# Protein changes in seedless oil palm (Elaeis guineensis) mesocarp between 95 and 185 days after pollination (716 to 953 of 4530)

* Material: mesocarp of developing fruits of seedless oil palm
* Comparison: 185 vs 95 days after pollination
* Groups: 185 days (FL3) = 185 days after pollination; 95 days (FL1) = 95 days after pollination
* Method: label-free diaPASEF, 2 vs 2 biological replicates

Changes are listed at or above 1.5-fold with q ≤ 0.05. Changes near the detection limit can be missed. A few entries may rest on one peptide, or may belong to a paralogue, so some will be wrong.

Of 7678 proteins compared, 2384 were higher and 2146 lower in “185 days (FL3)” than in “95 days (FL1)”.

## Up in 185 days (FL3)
Gene or accession	Description	Fold change	Replicates agreeing
ncbi_105048755	XP_010926497.1 LOW QUALITY PROTEIN: protein ASPARTIC PROTEASE IN GUARD CELL 1	5.5x	2/2
ncbi_105043843	XP_010919863.2 pyruvate kinase isozyme G, chloroplastic	5.5x	2/2
ncbi_105050579	XP_010928964.1 uncharacterized protein LOC105050579	5.4x	2/2
ncbi_105052503	XP_010931635.1 uncharacterized protein LOC105052503 isoform X1	5.4x	2/2
ncbi_105059032	XP_010940465.1 FT-interacting protein 7	5.4x	2/2
ncbi_105052516	XP_010931649.1 universal stress protein PHOS34	5.4x	2/2
ncbi_105057933	XP_010938957.1 calcium-transporting ATPase 10, plasma membrane-type	5.4x	2/2
ncbi_105054937	XP_010934889.2 putative invertase inhibitor	5.4x	2/2
ncbi_105057076	XP_010937827.1 lipid phosphate phosphatase gamma	5.4x	2/2
ncbi_105042220	XP_029119510.1 ATP sulfurylase 1, chloroplastic	5.4x	2/2
ncbi_105056364	XP_010936833.1 uncharacterized protein LOC105056364 isoform X1	5.3x	2/2
ncbi_105033013	XP_010905937.1 uncharacterized protein LOC105033013	5.3x	2/2
ncbi_105043368	XP_010919191.1 glutathione S-transferase U17	5.3x	2/2
ncbi_105037042	XP_029118124.1 AMP deaminase-like	5.3x	2/2
ncbi_105041751	XP_010917068.2 expansin-A10-like isoform X1	5.3x	2/2
ncbi_105043431	XP_010919275.1 probable trehalase	5.3x	2/2
ncbi_105050145	XP_029121955.1 CBS domain-containing protein CBSX1, chloroplastic isoform X1	5.3x	2/2
ncbi_105039662	XP_029118717.1 plasma membrane ATPase isoform X1	5.3x	2/2
ncbi_105056938	XP_010937626.1 glucan endo-1,3-beta-glucosidase	5.3x	2/2
ncbi_105044874	XP_010921231.1 reticulon-like protein B1 isoform X1	5.3x	2/2
ncbi_105051810	XP_010930724.1 aldehyde dehydrogenase family 3 member H1	5.2x	2/2
ncbi_105033021	XP_010905955.2 glutathione hydrolase 1	5.2x	2/2
ncbi_105060823	XP_010942965.1 xylulose 5-phosphate/phosphate translocator, chloroplastic	5.2x	2/2
ncbi_105041727	XP_010917037.1 ATP-dependent 6-phosphofructokinase 5, chloroplastic	5.2x	2/2
ncbi_105039685	XP_010914235.1 glyceraldehyde-3-phosphate dehydrogenase GAPCP2, chloroplastic	5.2x	2/2
ncbi_105056224	XP_010936646.1 peroxidase 72	5.2x	2/2
ncbi_105040856	XP_010915893.1 vesicle-fusing ATPase	5.2x	2/2
ncbi_105059037	XP_010940474.1 uncharacterized protein LOC105059037 isoform X1	5.2x	2/2
ncbi_105033598	XP_010906765.1 adenylosuccinate synthetase, chloroplastic	5.2x	2/2
ncbi_105042108	XP_010917510.1 dihydropyrimidine dehydrogenase (NADP(+)), chloroplastic	5.2x	2/2
ncbi_105051953	XP_010930908.1 nicotinate phosphoribosyltransferase 1 isoform X1	5.1x	2/2
ncbi_105047871	XP_010925285.1 aromatic aminotransferase ISS1 isoform X1	5.1x	2/2
ncbi_105040936	XP_010915999.1 elongation factor G, mitochondrial	5.1x	2/2
ncbi_105053171	XP_010932531.1 dihydropyrimidine dehydrogenase (NADP(+)), chloroplastic	5.1x	2/2
ncbi_105056320	XP_010936784.1 cysteine-rich and transmembrane domain-containing protein B	5.1x	2/2
ncbi_105051780	XP_010930680.1 LOW QUALITY PROTEIN: dihydrolipoyllysine-residue acetyltransferase component 5 of pyruvate dehydrogenase complex, chloroplastic	5.1x	2/2
ncbi_105032745	XP_010905629.2 pathogen-associated molecular patterns-induced protein A70	5.1x	2/2
ncbi_105047773	XP_010925148.1 GTP-binding nuclear protein Ran-A1	5x	2/2
ncbi_105061551	XP_010943941.1 expansin-like A2	5x	2/2
ncbi_105054768	XP_010934660.1 protein EXORDIUM-like 3	5x	2/2
ncbi_105032597	XP_010905381.2 7-deoxyloganetic acid glucosyltransferase	5x	2/2
ncbi_105050532	XP_029123119.1 glutamate--glyoxylate aminotransferase 2 isoform X1	5x	2/2
ncbi_105042027	XP_010917434.1 3-oxoacyl-[acyl-carrier-protein] synthase I, chloroplastic	5x	2/2
ncbi_105037268	XP_010911257.2 uncharacterized protein LOC105037268	5x	2/2
ncbi_105035493	XP_010909363.1 glutamine synthetase nodule isozyme	5x	2/2
ncbi_105041070	XP_010916164.2 cytosolic sulfotransferase 12 isoform X1	4.9x	2/2
ncbi_105036468	XP_010910536.1 monooxygenase 2	4.9x	2/2
ncbi_105051919	XP_010930864.1 uncharacterized protein LOC105051919	4.9x	2/2
ncbi_105056409	XP_010936902.1 outer envelope pore protein 24A, chloroplastic	4.9x	2/2
ncbi_105045844	XP_010922568.1 monothiol glutaredoxin-S12, chloroplastic	4.9x	2/2
ncbi_105061084	XP_010943339.1 UDP-glycosyltransferase 89B2	4.9x	2/2
ncbi_105057703	AEQ94100.1 putative plastid ACP synthase, partial	4.8x	2/2
ncbi_105047665	XP_010925000.3 LOW QUALITY PROTEIN: protein ROOT HAIR DEFECTIVE 3	4.8x	2/2
ncbi_105043826	XP_010919843.1 uncharacterized protein LOC105043826 isoform X1	4.8x	2/2
ncbi_105051367	XP_010930062.1 3-oxoacyl-[acyl-carrier-protein] reductase 4	4.8x	2/2
ncbi_105059832	XP_010941596.1 syntaxin-121	4.8x	2/2
ncbi_105057029	XP_010937763.1 CDP-diacylglycerol--glycerol-3-phosphate 3-phosphatidyltransferase 2	4.8x	2/2
ncbi_105040658	XP_010915596.1 GDSL esterase/lipase At5g45920	4.8x	2/2
ncbi_105037085	XP_010911090.1 uncharacterized protein LOC105037085	4.8x	2/2
ncbi_105056888	XP_010937548.1 probable mannose-1-phosphate guanylyltransferase 1	4.8x	2/2

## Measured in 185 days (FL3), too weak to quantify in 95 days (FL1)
Id	Protein name	Replicates detected
ncbi_105059828	XP_010941586.2 probable UDP-arabinose 4-epimerase 3 isoform X1	2/2
ncbi_105045414	XP_010921986.1 endonuclease 1	2/2
ncbi_105032205	XP_010904886.1 uncharacterized protein LOC105032205 isoform X1	2/2
ncbi_105035673	XP_010909614.2 pentatricopeptide repeat-containing protein At1g02060, chloroplastic	2/2
ncbi_105058728	XP_010940050.1 1-deoxy-D-xylulose 5-phosphate reductoisomerase, chloroplastic	2/2
ncbi_105032903	XP_019702039.1 cinnamoyl-CoA reductase 1 isoform X1	2/2
ncbi_105046983	XP_010924044.1 diacylglycerol kinase 5 isoform X1	2/2
ncbi_105049536	XP_010927509.1 probable isoaspartyl peptidase/L-asparaginase 2	2/2
ncbi_105060220	XP_010942132.1 nod factor hydrolase protein 1	2/2
ncbi_12079448	YP_006073162.1 hypothetical protein RF1	2/2
ncbi_105049912	XP_010927997.1 UDP-glycosyltransferase 89B2	2/2
ncbi_105047865		2/2
ncbi_105041644	XP_010916915.1 acetyl-CoA carboxylase 1	2/2
ncbi_105056549	XP_010937074.1 F-box/kelch-repeat protein SKIP11	2/2
ncbi_105043202	XP_029119853.1 uncharacterized protein LOC105043202 isoform X1	2/2
ncbi_105057468	XP_010938386.1 LOW QUALITY PROTEIN: UDP-glucuronic acid decarboxylase 2	2/2
ncbi_105040514	XP_010915371.1 profilin	2/2
ncbi_105049926	XP_010928028.1 probable galactinol--sucrose galactosyltransferase 1 isoform X1	2/2
ncbi_105056688	XP_010937284.1 3-oxoacyl-[acyl-carrier-protein] synthase II, chloroplastic isoform X1	2/2
ncbi_105053112	XP_010932453.1 putative lipoxygenase 5	2/2
ncbi_105043910	XP_010919939.1 non-specific phospholipase C4	2/2
ncbi_105041436	XP_010916712.1 alcohol dehydrogenase-like 7 isoform X1	2/2
ncbi_105039056	XP_010913336.1 phosphoenolpyruvate phosphatase isoform X1	2/2
ncbi_105058894	XP_010940259.1 phytoene synthase 2, chloroplastic	2/2
ncbi_105045814	XP_010922522.1 mitochondrial substrate carrier family protein C	2/2
ncbi_105039735	XP_010914301.1 D-3-phosphoglycerate dehydrogenase 1, chloroplastic-like	2/2
ncbi_105044097	XP_029120032.1 dnaJ homolog subfamily C GRV2	2/2
ncbi_105035592	XP_019703936.1 pectin acetylesterase 12	2/2
ncbi_105051457	XP_010930218.1 fructokinase-1	2/2
ncbi_105033746	XP_010906954.1 uncharacterized protein LOC105033746 isoform X1	2/2
ncbi_105032109	XP_010904764.1 protein HASTY 1 isoform X1	2/2
ncbi_105040419	XP_010915228.1 beta-galactosidase isoform X1	2/2
ncbi_105054470	XP_010934290.1 long-chain-alcohol oxidase FAO2	2/2
ncbi_105049190	XP_010927058.1 probable xyloglucan endotransglucosylase/hydrolase protein 23	2/2
ncbi_105046703	XP_010923669.1 cationic amino acid transporter 1	2/2
ncbi_105056188	XP_010936601.1 xanthine dehydrogenase	2/2
ncbi_105034793	XP_029117556.1 L-ascorbate oxidase homolog	2/2
ncbi_105051786	XP_010930688.1 protein translocase subunit SECA2, chloroplastic	2/2
ncbi_105058395	XP_010939621.1 uncharacterized protein LOC105058395	2/2
ncbi_105032022	XP_010904644.1 DNA repair protein recA homolog 1, chloroplastic	2/2
ncbi_105055275	XP_019709410.1 protein PIN-LIKES 7	2/2
ncbi_105041224	XP_010916395.1 endonuclease 2	2/2
ncbi_105037895	XP_010911822.1 extradiol ring-cleavage dioxygenase	2/2
ncbi_105037456	XP_010911420.2 dynamin-related protein 4C	2/2
ncbi_105043800	XP_010919815.1 beta-amylase 3, chloroplastic	2/2
ncbi_105041422	XP_010916697.1 protein DETOXIFICATION 27	2/2
ncbi_105037839	XP_010911760.1 stearoyl-[acyl-carrier-protein] 9-desaturase 1, chloroplastic	2/2
ncbi_105057134	XP_010937915.1 importin subunit beta-1	2/2
ncbi_105060303	XP_010942266.1 auxin transport protein BIG	2/2
ncbi_105040741	XP_029120230.1 LOW QUALITY PROTEIN: pentatricopeptide repeat-containing protein At1g77170, mitochondrial	2/2
ncbi_105033866	XP_010907128.1 probable UDP-arabinose 4-epimerase 1 isoform X1	2/2
ncbi_105059126	XP_010940645.1 protein LUTEIN DEFICIENT 5, chloroplastic	2/2
ncbi_105054942	XP_010934900.1 reticuline oxidase	2/2
ncbi_105056855	XP_010937490.2 outer envelope protein 64, mitochondrial	2/2
ncbi_105057306	XP_010938191.1 Golgi apparatus membrane protein-like protein ECHIDNA	2/2
ncbi_105033111	XP_010906067.1 cycloartenol synthase	2/2
ncbi_109506112	XP_019707389.1 uncharacterized protein LOC109506112	2/2
ncbi_105032591	XP_010905373.2 tubulin beta-2 chain	2/2
ncbi_105051098	XP_010929690.1 ethylene-responsive transcription factor ERF113	2/2
ncbi_105039371	XP_029118645.1 stromal processing peptidase, chloroplastic isoform X1	2/2

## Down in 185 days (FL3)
Gene or accession	Protein	Fold change	Replicates agreeing
ncbi_105043250	XP_010919026.1 peroxidase 5	5.5x	2/2
ncbi_105049715	XP_010927753.1 transcription factor TCP20	5.5x	2/2
ncbi_105060753	XP_010942888.1 splicing factor YJU2	5.5x	2/2
ncbi_105059890	XP_010941687.2 polygalacturonase QRT3-like	5.5x	2/2
ncbi_105042161	XP_010917572.1 protein YLS3	5.5x	2/2
ncbi_105059033	XP_010940468.1 AT-hook motif nuclear-localized protein 9	5.4x	2/2
ncbi_105057799	XP_019710370.1 endo-1,3	5.4x	2/2
ncbi_105041686	XP_010916980.1 uncharacterized oxidoreductase At4g09670	5.4x	2/2
ncbi_105052077	XP_010931082.1 nuclear speckle splicing regulatory protein 1	5.4x	2/2
ncbi_105036097	XP_010910140.1 magnesium-protoporphyrin IX monomethyl ester [oxidative] cyclase, chloroplastic isoform X1	5.4x	2/2
ncbi_105039513	XP_010913985.1 putative 4-hydroxy-4-methyl-2-oxoglutarate aldolase 3	5.4x	2/2
ncbi_105042757	XP_010918371.1 nascent polypeptide-associated complex subunit beta isoform X1	5.3x	2/2
ncbi_105056055	XP_010936418.1 titin	5.3x	2/2
ncbi_105039660	XP_029118714.1 uncharacterized protein LOC105039660 isoform X1	5.3x	2/2
ncbi_105043068	XP_010918788.1 anthocyanin 5-aromatic acyltransferase	5.3x	2/2
ncbi_105033949	XP_010907236.1 U1 small nuclear ribonucleoprotein C-like	5.3x	2/2
ncbi_105051946	XP_010930902.1 protein RALF-like 34	5.3x	2/2
ncbi_105046300	XP_010923159.1 18.1 kDa class I heat shock protein	5.2x	2/2
ncbi_105034492	XP_010907984.1 methyl-CpG-binding domain-containing protein 11 isoform X1	5.2x	2/2
ncbi_105034477	XP_010907961.1 methyl-CpG-binding domain-containing protein 11	5.2x	2/2
ncbi_105041172	XP_010916331.1 LOW QUALITY PROTEIN: cyclic phosphodiesterase	5.2x	2/2
ncbi_105054238	XP_010934018.1 uncharacterized protein LOC105054238	5.2x	2/2
ncbi_105043922	XP_010919952.2 subtilisin-like protease SBT1.2	5.2x	2/2
ncbi_105059944	XP_010941777.1 superoxide dismutase	5.2x	2/2
ncbi_105050734	XP_010929165.1 early nodulin-like protein 3	5.2x	2/2
ncbi_105038640	XP_010912810.1 extracellular ribonuclease LE	5.1x	2/2
ncbi_105032459	XP_010905215.1 probable linoleate 9S-lipoxygenase 4	5.1x	2/2
ncbi_105048398	XP_010925994.1 18.1 kDa class I heat shock protein	5.1x	2/2
ncbi_105039929	XP_029118798.1 serine/threonine-protein phosphatase 4 regulatory subunit 3 isoform X1	5.1x	2/2
ncbi_105061360	XP_010943679.1 mitochondrial import receptor subunit TOM40-1	5.1x	2/2
ncbi_105051027	XP_010929590.1 vegetative cell wall protein gp1	5.1x	2/2
ncbi_105054863	XP_010934792.1 uncharacterized protein LOC105054863	5.1x	2/2
ncbi_105036672	XP_010910722.1 auxin-binding protein ABP20	5x	2/2
ncbi_105044685	XP_010920978.1 protein IN2-1 homolog B	5x	2/2
ncbi_105041527	XP_010916783.1 histone H3-like centromeric protein CSE4	5x	2/2
ncbi_105049540	XP_010927514.1 ATP synthase subunit b', chloroplastic	5x	2/2
ncbi_105032677	XP_010905489.1 seed lectin beta chain	5x	2/2
ncbi_105037336	XP_010911317.1 uncharacterized protein LOC105037336	5x	2/2
ncbi_105047667	XP_010925003.1 phospholipase A1-II 5	5x	2/2
ncbi_105037531	XP_010911487.2 putative receptor protein kinase ZmPK1	5x	2/2
ncbi_105054828	XP_010934733.1 remorin	5x	2/2
ncbi_105038097	XP_019703616.1 uncharacterized protein LOC105038097 isoform X1	5x	2/2
ncbi_105036425	XP_010910495.1 putative UDP-rhamnose:rhamnosyltransferase 1	5x	2/2
ncbi_105044358	XP_010920523.1 ribulose bisphosphate carboxylase/oxygenase activase, chloroplastic isoform X1	5x	2/2
ncbi_105036466	XP_010910533.1 cysteine proteinase inhibitor 1	5x	2/2
ncbi_105058471	XP_010939722.1 glutathione transferase GST 23	4.9x	2/2
ncbi_105038223	XP_019703901.1 uncharacterized protein LOC105038223	4.9x	2/2
ncbi_105052915	XP_010932205.1 oryzain alpha chain	4.9x	2/2
ncbi_105056952	XP_010937642.1 60S ribosomal protein L36-3	4.9x	2/2
ncbi_105045274	XP_010921802.1 glutathione S-transferase 3	4.9x	2/2
ncbi_105038412	XP_010912522.1 transmembrane 9 superfamily member 1	4.9x	2/2
ncbi_105042941	XP_010918620.1 RGG repeats nuclear RNA binding protein A	4.9x	2/2
ncbi_105045120	XP_010921581.1 50S ribosomal protein L35, chloroplastic isoform X1	4.9x	2/2
ncbi_105047739	XP_010925097.1 protein MLN51 homolog isoform X1	4.8x	2/2
ncbi_105060362	XP_010942333.1 40S ribosomal protein S27-2	4.8x	2/2
ncbi_105051784	XP_010930686.2 ultraviolet-B receptor UVR8 isoform X1	4.8x	2/2
ncbi_105047369	XP_010924585.1 protein CURVATURE THYLAKOID 1C, chloroplastic	4.8x	2/2
ncbi_105055068	XP_010935076.1 cold shock protein 2	4.8x	2/2
ncbi_105059745	XP_010941468.1 golgin subfamily A member 6-like protein 22	4.8x	2/2

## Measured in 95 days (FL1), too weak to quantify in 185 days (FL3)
Id	Protein name	Replicates detected
ncbi_105037740	XP_010911672.1 uncharacterized protein LOC105037740	2/2
ncbi_105057790	XP_019710516.2 cyclin-P3-1	2/2
ncbi_105055219	XP_010935284.1 dirigent protein 7	2/2
ncbi_105048323	XP_010925912.1 activating signal cointegrator 1 complex subunit 1 isoform X1	2/2
ncbi_105038370	XP_010912467.1 uncharacterized protein LOC105038370	2/2
ncbi_105040277	XP_010915038.1 crocetin glucosyltransferase, chloroplastic	2/2
ncbi_105051262	XP_010929911.1 tRNA wybutosine-synthesizing protein 2/3/4 isoform X1	2/2
ncbi_105046430	XP_010923314.1 protein EARLY FLOWERING 5	2/2
ncbi_105052879	XP_010932159.1 probable L-type lectin-domain containing receptor kinase S.5	2/2
ncbi_105057661	XP_010938636.1 uncharacterized protein LOC105057661	2/2
ncbi_105052025	XP_010931011.2 G-type lectin S-receptor-like serine/threonine-protein kinase LECRK2	2/2
ncbi_105060294	XP_019711281.1 uncharacterized protein LOC105060294	2/2
ncbi_105049349	XP_010927274.1 exocyst complex component EXO70A1-like	2/2
ncbi_105036154	XP_010910205.1 50S ribosomal protein 5 alpha, chloroplastic	2/2
ncbi_105038928	XP_010913164.2 thylakoid lumenal 19 kDa protein, chloroplastic	2/2
ncbi_105032053	XP_010904696.1 leucine-rich repeat protein 1	2/2
ncbi_105040219	XP_019704425.1 uncharacterized protein LOC105040219	2/2
ncbi_105035966	XP_010909986.1 serine/threonine-protein kinase SAPK10	2/2
ncbi_105038494	XP_010912616.1 thioredoxin M-type, chloroplastic	2/2
ncbi_105043255	XP_010919036.1 protein CURVATURE THYLAKOID 1B, chloroplastic	2/2
ncbi_105032057	XP_010904700.1 SNF1-related protein kinase regulatory subunit beta-1 isoform X1	2/2
ncbi_105043689	XP_010919650.1 expansin-B18	2/2
ncbi_105034672	XP_010908215.1 LOW QUALITY PROTEIN: probable serine/threonine-protein kinase At1g54610	2/2
ncbi_105054428	XP_010934234.1 protein YLS3 isoform X1	2/2
ncbi_105044478	XP_019706267.1 probable aquaporin TIP1-2	2/2
ncbi_105038046	XP_010912035.1 pathogenesis-related protein 5	2/2
ncbi_105032932	XP_010905831.1 basic blue protein	2/2
ncbi_105040170	XP_010914878.1 ribosome biogenesis regulatory protein homolog	2/2
ncbi_105044025	XP_010920099.1 protein preY, mitochondrial	2/2
ncbi_105035869	XP_029118867.1 uncharacterized protein LOC105035869	2/2
ncbi_105060177	XP_010942087.1 cytochrome c oxidase copper chaperone 1	2/2
ncbi_105032296	XP_029116808.1 protein YABBY 2	2/2
ncbi_105055167	XP_010935215.2 cycloartenol-C-24-methyltransferase 1 isoform X1	2/2
ncbi_105050310	XP_010928576.1 MLP-like protein 423	2/2
ncbi_105041109	XP_010916221.2 centromere protein V	2/2
ncbi_105060528	XP_010942587.1 UPF0481 protein At3g47200-like	2/2
ncbi_105049754	XP_010927799.1 40S ribosomal protein S25	2/2
ncbi_105045043	XP_010921505.1 calreticulin	2/2
ncbi_105040025	XP_010914702.1 ubiquitin-40S ribosomal protein S27a isoform X1	2/2
ncbi_105051373	XP_010930077.1 malate synthase, glyoxysomal isoform X1	2/2
ncbi_105041381	XP_010916645.1 probable carboxylesterase 2	2/2
ncbi_105041250	XP_010916433.1 probable leucine-rich repeat receptor-like protein kinase At1g68400	2/2
ncbi_105039920	XP_029118792.1 zinc finger matrin-type protein 2 isoform X1	2/2
ncbi_105052906	XP_010932192.1 chitinase-like protein 1	2/2
ncbi_105058336	XP_010939526.1 AP2-like ethylene-responsive transcription factor PLT2	2/2
ncbi_105049673	XP_010927709.1 uncharacterized protein At3g27210 isoform X1	2/2
ncbi_105056555	XP_010937078.1 AP2-like ethylene-responsive transcription factor BBM1	2/2
ncbi_105033173	XP_010906166.1 uncharacterized protein LOC105033173	2/2
ncbi_105061070	XP_029116426.1 cilia- and flagella-associated protein 251	2/2
ncbi_105057640	XP_010938608.1 serine--glyoxylate aminotransferase	2/2
ncbi_105041080	XP_010916178.1 HMG-Y-related protein A	2/2
ncbi_105032432	XP_010905185.1 chlorophyll a-b binding protein 7, chloroplastic	2/2
ncbi_105035006	XP_010908692.1 transmembrane protein 184A	2/2
ncbi_105052682	XP_010931890.1 vesicle-associated protein 4-2	2/2
ncbi_105047040	XP_010924126.1 uncharacterized protein LOC105047040	2/2
ncbi_105058887	XP_010940248.1 protein seele	2/2
ncbi_114914500	XP_029122231.1 gibberellin 20 oxidase 2-like	2/2
ncbi_105059737	XP_010941453.1 flap endonuclease 1-A	2/2
ncbi_105034624	XP_010908140.1 cysteine-rich repeat secretory protein 38	2/2